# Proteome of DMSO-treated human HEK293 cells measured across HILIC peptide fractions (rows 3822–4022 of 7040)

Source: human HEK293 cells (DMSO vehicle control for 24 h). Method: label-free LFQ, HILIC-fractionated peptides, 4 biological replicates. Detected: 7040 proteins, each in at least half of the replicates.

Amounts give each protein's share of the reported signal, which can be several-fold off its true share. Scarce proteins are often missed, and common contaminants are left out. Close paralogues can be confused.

| gene name | protein | share (ppm) | detected in |
| --- | --- | --- | --- |
| TLK1 | Serine/threonine-protein kinase tousled-like 1 | 25 | 4/4 |
| CELF2 | CUGBP Elav-like family member 2 | 25 | 4/4 |
| STX8 | Syntaxin-8 | 25 | 3/4 |
| PACSIN3 | Protein kinase C and casein kinase substrate in neurons protein 3 | 25 | 4/4 |
| MED8 | Mediator of RNA polymerase II transcription subunit 8 | 25 | 4/4 |
| BAG5 | BAG family molecular chaperone regulator 5 | 25 | 4/4 |
| TRMT11 | tRNA (guanine(10)-N(2))-methyltransferase TRMT11 | 25 | 4/4 |
| ETNK1 | Ethanolamine kinase 1 | 25 | 3/4 |
| SUPT7L | STAGA complex 65 subunit gamma | 25 | 4/4 |
| QTRT2 | Queuine tRNA-ribosyltransferase accessory subunit 2 | 25 | 4/4 |
| DNAJC12 | DnaJ homolog subfamily C member 12 | 25 | 4/4 |
| PDE3B | cGMP-inhibited 3',5'-cyclic phosphodiesterase 3B | 25 | 4/4 |
| ROBO1 | Roundabout homolog 1 | 25 | 4/4 |
| WDR11 | WD repeat-containing protein 11 | 25 | 4/4 |
| MTIF2 | Translation initiation factor IF-2, mitochondrial | 25 | 4/4 |
| TEX2 | Testis-expressed protein 2 | 24 | 4/4 |
| ZNF503 | Zinc finger protein 503 | 24 | 4/4 |
| USP48 | Ubiquitin carboxyl-terminal hydrolase 48 | 24 | 4/4 |
| SLC25A24 | Mitochondrial adenyl nucleotide antiporter SLC25A24 | 24 | 4/4 |
| PACS1 | Phosphofurin acidic cluster sorting protein 1 | 24 | 4/4 |
| POLR3C | DNA-directed RNA polymerase III subunit RPC3 | 24 | 4/4 |
| ARMCX3 | Armadillo repeat-containing X-linked protein 3 | 24 | 4/4 |
| CLN3 | Battenin | 24 | 2/4 |
| NSD1 | Histone-lysine N-methyltransferase, H3 lysine-36 specific | 24 | 4/4 |
| DTNA | Dystrobrevin alpha | 24 | 4/4 |
| TLK2 | Serine/threonine-protein kinase tousled-like 2 | 24 | 4/4 |
| POP4 | Ribonuclease P protein subunit p29 | 24 | 4/4 |
| ATAD2 | ATPase family AAA domain-containing protein 2 | 24 | 4/4 |
| VPS16 | Vacuolar protein sorting-associated protein 16 homolog | 24 | 4/4 |
| NAA16 | N-alpha-acetyltransferase 16, NatA auxiliary subunit | 24 | 4/4 |
| AMOT | Angiomotin | 24 | 4/4 |
| BUB1B | Mitotic checkpoint serine/threonine-protein kinase BUB1 beta | 24 | 4/4 |
| MPZL1 | Myelin protein zero-like protein 1 | 24 | 4/4 |
| ANKRD27 | Ankyrin repeat domain-containing protein 27 | 24 | 4/4 |
| TBC1D23 | TBC1 domain family member 23 | 24 | 4/4 |
| TXNDC15 | Thioredoxin domain-containing protein 15 | 24 | 4/4 |
| DTL | Denticleless protein homolog | 24 | 4/4 |
| RNASEH2C | Ribonuclease H2 subunit C | 24 | 4/4 |
| PDE6D | Retinal rod rhodopsin-sensitive cGMP 3',5'-cyclic phosphodiesterase subunit delta | 24 | 4/4 |
| CHEK1 | Serine/threonine-protein kinase Chk1 | 24 | 4/4 |
| BBX | HMG box transcription factor BBX | 24 | 4/4 |
| DHTKD1 | 2-oxoadipate dehydrogenase complex component E1 | 24 | 4/4 |
| CDS2 | Phosphatidate cytidylyltransferase 2 | 24 | 3/4 |
| TSR2 | Pre-rRNA-processing protein TSR2 homolog | 24 | 3/4 |
| TFB2M | Dimethyladenosine transferase 2, mitochondrial | 24 | 4/4 |
| PRMT7 | Protein arginine N-methyltransferase 7 | 24 | 4/4 |
| TRAPPC4 | Trafficking protein particle complex subunit 4 | 24 | 4/4 |
| ABCC4 | ATP-binding cassette sub-family C member 4 | 24 | 4/4 |
| CEPT1 | Choline/ethanolaminephosphotransferase 1 | 24 | 3/4 |
| PPP4R3A | Serine/threonine-protein phosphatase 4 regulatory subunit 3A | 24 | 4/4 |
| CHRAC1 | Chromatin accessibility complex protein 1 | 24 | 3/4 |
| PTPN2 | Tyrosine-protein phosphatase non-receptor type 2 | 24 | 4/4 |
| GOLPH3L | Golgi phosphoprotein 3-like | 24 | 4/4 |
| LRRC8C | Volume-regulated anion channel subunit LRRC8C | 24 | 4/4 |
| CCDC50 | Coiled-coil domain-containing protein 50 | 24 | 4/4 |
| VMA21 | Vacuolar ATPase assembly integral membrane protein VMA21 | 24 | 4/4 |
| WIPF2 | WAS/WASL-interacting protein family member 2 | 24 | 4/4 |
| UQCC6 | Ubiquinol-cytochrome c reductase complex assembly factor 6 | 24 | 4/4 |
| HRAS | GTPase HRas | 24 | 4/4 |
| ARHGAP12 | Rho GTPase-activating protein 12 | 24 | 4/4 |
| UBR7 | Putative E3 ubiquitin-protein ligase UBR7 | 24 | 4/4 |
| CHN1 | N-chimaerin | 24 | 4/4 |
| LGALSL | Galectin-related protein | 24 | 4/4 |
| MTIF3 | Translation initiation factor IF-3, mitochondrial | 24 | 4/4 |
| POFUT2 | GDP-fucose protein O-fucosyltransferase 2 | 24 | 3/4 |
| MKLN1 | Muskelin | 24 | 4/4 |
| PIAS1 | E3 SUMO-protein ligase PIAS1 | 24 | 4/4 |
| COBLL1 | Cordon-bleu protein-like 1 | 24 | 4/4 |
| COX15 | Heme A synthase COX15 | 24 | 4/4 |
| CTU1 | Cytoplasmic tRNA 2-thiolation protein 1 | 24 | 4/4 |
| PYCR3 | Pyrroline-5-carboxylate reductase 3 | 24 | 4/4 |
| RBM5 | RNA-binding protein 5 | 24 | 3/4 |
| ARHGEF18 | Rho guanine nucleotide exchange factor 18 | 24 | 4/4 |
| TRNT1 | CCA tRNA nucleotidyltransferase 1, mitochondrial | 24 | 4/4 |
| POLR2F | DNA-directed RNA polymerases I, II, and III subunit RPABC2 | 24 | 3/4 |
| EMC6 | ER membrane protein complex subunit 6 | 24 | 2/4 |
| MORC2 | ATPase MORC2 | 24 | 4/4 |
| ALKBH3 | Alpha-ketoglutarate-dependent dioxygenase alkB homolog 3 | 24 | 4/4 |
| FKBP7 | Peptidyl-prolyl cis-trans isomerase FKBP7 | 24 | 3/4 |
| STXBP1 | Syntaxin-binding protein 1 | 24 | 4/4 |
| PHKA1 | Phosphorylase b kinase regulatory subunit alpha, skeletal muscle isoform | 24 | 4/4 |
| MAP4K5 | Mitogen-activated protein kinase kinase kinase kinase 5 | 24 | 4/4 |
| PRKAG1 | 5'-AMP-activated protein kinase subunit gamma-1 | 24 | 4/4 |
| RP9 | Retinitis pigmentosa 9 protein | 24 | 4/4 |
| MED11 | Mediator of RNA polymerase II transcription subunit 11 | 24 | 4/4 |
| UBE2H | Ubiquitin-conjugating enzyme E2 H | 23 | 4/4 |
| LYRM4 | LYR motif-containing protein 4 | 23 | 3/4 |
| DPCD | Protein DPCD | 23 | 4/4 |
| USP16 | Ubiquitin carboxyl-terminal hydrolase 16 | 23 | 4/4 |
| VAV2 | Guanine nucleotide exchange factor VAV2 | 23 | 4/4 |
| ZZEF1 | Zinc finger ZZ-type and EF-hand domain-containing protein 1 | 23 | 4/4 |
| TFAP2A | Transcription factor AP-2-alpha | 23 | 4/4 |
| PALLD | Palladin | 23 | 4/4 |
| KMT2A | Histone-lysine N-methyltransferase 2A | 23 | 4/4 |
| SUV39H1 | Histone-lysine N-methyltransferase SUV39H1 | 23 | 3/4 |
| MKRN2 | E3 ubiquitin-protein ligase makorin-2 | 23 | 4/4 |
| MAPKAPK2 | MAP kinase-activated protein kinase 2 | 23 | 4/4 |
| FLAD1 | FAD synthase | 23 | 4/4 |
| SKP2 | S-phase kinase-associated protein 2 | 23 | 3/4 |
| LYPLA2 | Acyl-protein thioesterase 2 | 23 | 4/4 |
| DUS2 | tRNA-dihydrouridine(20) synthase [NAD(P)+]-like | 23 | 4/4 |
| C11orf54 | Ester hydrolase C11orf54 | 23 | 4/4 |
| TMEM106B | Transmembrane protein 106B | 23 | 4/4 |
| CHCHD6 | MICOS complex subunit MIC25 | 23 | 4/4 |
| PHACTR4 | Phosphatase and actin regulator 4 | 23 | 4/4 |
| MIPEP | Mitochondrial intermediate peptidase | 23 | 4/4 |
| SLC25A19 | Mitochondrial thiamine pyrophosphate carrier | 23 | 4/4 |
| CCDC25 | Coiled-coil domain-containing protein 25 | 23 | 4/4 |
| AVEN | Cell death regulator Aven | 23 | 4/4 |
| BCAT1 | Branched-chain-amino-acid aminotransferase, cytosolic | 23 | 4/4 |
| RP2 | Protein XRP2 | 23 | 4/4 |
| HEATR5B | HEAT repeat-containing protein 5B | 23 | 4/4 |
| ZMYM4 | Zinc finger MYM-type protein 4 | 23 | 4/4 |
| HDHD3 | Haloacid dehalogenase-like hydrolase domain-containing protein 3 | 23 | 4/4 |
| MEN1 | Menin | 23 | 4/4 |
| FAM241A | Uncharacterized protein FAM241A | 23 | 4/4 |
| HMGCL | Hydroxymethylglutaryl-CoA lyase, mitochondrial | 23 | 4/4 |
| LCLAT1 | Lysocardiolipin acyltransferase 1 | 23 | 4/4 |
| DLG3 | Disks large homolog 3 | 23 | 4/4 |
| HSPA13 | Heat shock 70 kDa protein 13 | 23 | 4/4 |
| RABEP1 | Rab GTPase-binding effector protein 1 | 23 | 4/4 |
| PARL | Presenilin-associated rhomboid-like protein, mitochondrial | 23 | 4/4 |
| WDR74 | WD repeat-containing protein 74 | 23 | 4/4 |
| TBC1D7 | TBC1 domain family member 7 | 23 | 2/4 |
| POLR3B | DNA-directed RNA polymerase III subunit RPC2 | 23 | 4/4 |
| NT5C3B | 7-methylguanosine phosphate-specific 5'-nucleotidase | 23 | 4/4 |
| CAMSAP3 | Calmodulin-regulated spectrin-associated protein 3 | 23 | 4/4 |
| TRMU | Mitochondrial tRNA-specific 2-thiouridylase 1 | 23 | 4/4 |
| ERCC3 | General transcription and DNA repair factor IIH helicase/translocase subunit XPB | 23 | 4/4 |
| CETN3 | Centrin-3 | 23 | 4/4 |
| SDHAF2 | Succinate dehydrogenase assembly factor 2, mitochondrial | 23 | 2/4 |
| ENPP4 | Bis(5'-adenosyl)-triphosphatase ENPP4 | 23 | 4/4 |
| RNF14 | E3 ubiquitin-protein ligase RNF14 | 23 | 4/4 |
| WDSUB1 | WD repeat, SAM and U-box domain-containing protein 1 | 23 | 3/4 |
| CXADR | Coxsackievirus and adenovirus receptor | 23 | 4/4 |
| CLN6 | Ceroid-lipofuscinosis neuronal protein 6 | 23 | 3/4 |
| PLEKHA7 | Pleckstrin homology domain-containing family A member 7 | 23 | 4/4 |
| SLMAP | Sarcolemmal membrane-associated protein | 23 | 4/4 |
| HOXD4 | Homeobox protein Hox-D4 | 23 | 3/4 |
| MAD1L1 | Mitotic spindle assembly checkpoint protein MAD1 | 23 | 4/4 |
| CCDC167 | Coiled-coil domain-containing protein 167 | 23 | 3/4 |
| HSD17B11 | Estradiol 17-beta-dehydrogenase 11 | 23 | 4/4 |
| DHRS7 | Dehydrogenase/reductase SDR family member 7 | 23 | 4/4 |
| NF2 | Merlin | 23 | 4/4 |
| ORC5 | Origin recognition complex subunit 5 | 23 | 4/4 |
| L2HGDH | L-2-hydroxyglutarate dehydrogenase, mitochondrial | 23 | 4/4 |
| ADAM10 | Disintegrin and metalloproteinase domain-containing protein 10 | 23 | 4/4 |
| RIOX1 | Ribosomal oxygenase 1 | 23 | 4/4 |
| ATP2B4 | Plasma membrane calcium-transporting ATPase 4 | 23 | 4/4 |
| ALG9 | Alpha-1,2-mannosyltransferase ALG9 | 23 | 4/4 |
| PEX1 | Peroxisomal ATPase PEX1 | 23 | 4/4 |
| CAND2 | Cullin-associated NEDD8-dissociated protein 2 | 23 | 4/4 |
| ARFGEF1 | Brefeldin A-inhibited guanine nucleotide-exchange protein 1 | 23 | 4/4 |
| DCK | Deoxycytidine kinase | 23 | 4/4 |
| RXRB | Retinoic acid receptor RXR-beta | 23 | 4/4 |
| MANBAL | Protein MANBAL | 23 | 3/4 |
| B4GAT1 | Beta-1,4-glucuronyltransferase 1 | 23 | 4/4 |
| USP3 | Ubiquitin carboxyl-terminal hydrolase 3 | 23 | 4/4 |
| SPAG7 | Sperm-associated antigen 7 | 23 | 4/4 |
| ZNF346 | Zinc finger protein 346 | 23 | 4/4 |
| BORCS6 | BLOC-1-related complex subunit 6 | 23 | 4/4 |
| BRAT1 | Integrator complex assembly factor BRAT1 | 23 | 4/4 |
| BLOC1S3 | Biogenesis of lysosome-related organelles complex 1 subunit 3 | 23 | 4/4 |
| ITGA2 | Integrin alpha-2 | 23 | 4/4 |
| SMG9 | Nonsense-mediated mRNA decay factor SMG9 | 23 | 4/4 |
| HAUS5 | HAUS augmin-like complex subunit 5 | 23 | 4/4 |
| CACNA2D1 | Voltage-dependent calcium channel subunit alpha-2/delta-1 | 23 | 4/4 |
| VPS26B | Vacuolar protein sorting-associated protein 26B | 23 | 4/4 |
| COG7 | Conserved oligomeric Golgi complex subunit 7 | 23 | 4/4 |
| CREBBP | CREB-binding protein | 23 | 4/4 |
| ZC3H7B | Zinc finger CCCH domain-containing protein 7B | 23 | 4/4 |
| NAA35 | N-alpha-acetyltransferase 35, NatC auxiliary subunit | 22 | 4/4 |
| ADGRE5 | Adhesion G protein-coupled receptor E5 | 22 | 4/4 |
| DDX51 | ATP-dependent RNA helicase DDX51 | 22 | 4/4 |
| SCARB1 | Scavenger receptor class B member 1 | 22 | 4/4 |
| WASH3P/WASH2P/WASHC1 | Putative WAS protein family homolog 3 | 22 | 4/4 |
| TXNL4A | Thioredoxin-like protein 4A | 22 | 3/4 |
| KIF20B | Kinesin-like protein KIF20B | 22 | 4/4 |
| FNDC3A | Fibronectin type-III domain-containing protein 3A | 22 | 4/4 |
| XRCC4 | DNA repair protein XRCC4 | 22 | 4/4 |
| KIAA0319L | Dyslexia-associated protein KIAA0319-like protein | 22 | 4/4 |
| ACO1 | Cytoplasmic aconitate hydratase | 22 | 4/4 |
| CTDP1 | RNA polymerase II subunit A C-terminal domain phosphatase | 22 | 4/4 |
| HAUS3 | HAUS augmin-like complex subunit 3 | 22 | 4/4 |
| ZNF143 | Zinc finger protein 143 | 22 | 4/4 |
| BRD7 | Bromodomain-containing protein 7 | 22 | 4/4 |
| INSR | Insulin receptor | 22 | 3/4 |
| FNBP4 | Formin-binding protein 4 | 22 | 4/4 |
| AURKA | Aurora kinase A | 22 | 4/4 |
| LRCH2 | Leucine-rich repeat and calponin homology domain-containing protein 2 | 22 | 4/4 |
| AAK1 | AP2-associated protein kinase 1 | 22 | 4/4 |
| ZNF318 | Zinc finger protein 318 | 22 | 4/4 |
| VPS50 | Syndetin | 22 | 4/4 |
| NSUN5 | 28S rRNA (cytosine-C(5))-methyltransferase | 22 | 4/4 |
| CHMP6 | Charged multivesicular body protein 6 | 22 | 4/4 |
| TMTC3 | Protein O-mannosyl-transferase TMTC3 | 22 | 4/4 |
| NMT2 | Glycylpeptide N-tetradecanoyltransferase 2 | 22 | 3/4 |
| SLBP | Histone RNA hairpin-binding protein | 22 | 4/4 |
| FKBPL | FK506-binding protein-like | 22 | 4/4 |
| GFM2 | Ribosome-releasing factor 2, mitochondrial | 22 | 4/4 |
| EZH2 | Histone-lysine N-methyltransferase EZH2 | 22 | 4/4 |